VIT_00s1506g00010 (Ras-related protein RABB1c) in Vitis vinifera

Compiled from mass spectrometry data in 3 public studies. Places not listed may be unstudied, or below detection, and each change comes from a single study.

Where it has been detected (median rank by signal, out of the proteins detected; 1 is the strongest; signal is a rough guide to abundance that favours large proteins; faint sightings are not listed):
leaf petiole	rank 800 of 3900 (1 study)
leaf petiole (Vitis vinifera with Grapevine red blotch virus)	rank 870 of 4000 (1 study)
berry skin (Vitis vinifera with Vitis labrusca)	rank 470 of 820 (1 study)
leaf (Vitis vinifera with Grapevine red blotch virus)	rank 1000 of 3000 (1 study)
berry skin	rank 590 of 1000 (1 study)
leaf	rank 1200 of 2900 (1 study)
young leaf	rank 1200 of 2400 (1 study)
berry mesocarp	rank 920 of 1400 (1 study)
young leaf (Vitis vinifera with Grapevine red blotch virus)	rank 1200 of 2400 (1 study)

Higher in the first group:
berry mesocarp of Niagara Rosada grapevine | veraison vs pre-veraison | 2× (n=3)
berry mesocarp of Niagara Rosada grapevine | post-veraison vs pre-veraison | 3.6× (n=3)
berry mesocarp of Niagara Rosada grapevine | post-veraison vs veraison | 1.8× (n=3)